== Cricetulus griseus I79_001156 (Monofunctional C1-tetrahydrofolate synthase, mitochondrial) [G3GU10] ==

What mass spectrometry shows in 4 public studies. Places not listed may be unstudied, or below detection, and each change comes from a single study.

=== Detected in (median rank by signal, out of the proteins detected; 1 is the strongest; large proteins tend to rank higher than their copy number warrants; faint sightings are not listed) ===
- V79 cells [no. 170 of 2200 (1 study)]
- CHO cells [no. 330 of 1100 (1 study)]
- CHO-K1 cells [no. 570 of 910 (1 study)]

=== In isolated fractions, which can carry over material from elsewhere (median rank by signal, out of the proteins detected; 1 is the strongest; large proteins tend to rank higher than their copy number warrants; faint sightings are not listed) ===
- CHO cells, subcellular fractions pooled [no. 250 of 4600 (1 study)]